clec-88, C-type lectin domain-containing protein 88, Caenorhabditis elegans [Q86NG3]

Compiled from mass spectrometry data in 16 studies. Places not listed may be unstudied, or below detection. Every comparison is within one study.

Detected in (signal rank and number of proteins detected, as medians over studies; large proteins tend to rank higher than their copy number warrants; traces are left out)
* embryo: #420 of 1900 (1 study)
* whole organism: #1700 of 4800 (4 studies, 840 to 3000)
* gravid adult: #1700 of 3400 (1 study)
* whole body: #2100 of 5100 (5 studies, 520 to 3300)
* whole animal: #2600 of 5000 (3 studies, 1300 to 3200)

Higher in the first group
* day 6 vs day 0, wild type [insoluble protein aggregates from Caenorhabditis elegans]: 4.3× (n=3)
* ufd-3 mutant vs wild type [whole Caenorhabditis elegans worms]: 1.8× (n=3)
* day 5 vs day 1 of adulthood, wild type [whole adult C. elegans worms]: 2.3× (n=4)
* daf-2(e1370) vs wild type, both at day 15 of adulthood [whole adult C. elegans worms]: 1.8× (n=4)
* 200 µg/mL silica nanoparticles vs water mock control [whole 4-day-old adult Caenorhabditis elegans EG1285 unc-47p::GFP GABAergic reporter worms]: 2× (n=6)

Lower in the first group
* tif-1A RNAi vs control RNAi at adult day 12 [whole adult Caenorhabditis elegans worms fed E. coli HT115]: 1.8× (n=5)

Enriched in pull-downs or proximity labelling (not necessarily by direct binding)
* SUTU-7::TurboID pull-down vs rab-3 promoter TurboID control pull-down [streptavidin pull-downs from whole-worm lysates of Caenorhabditis elegans]: quantified only in SUTU-7 TurboID (n=3)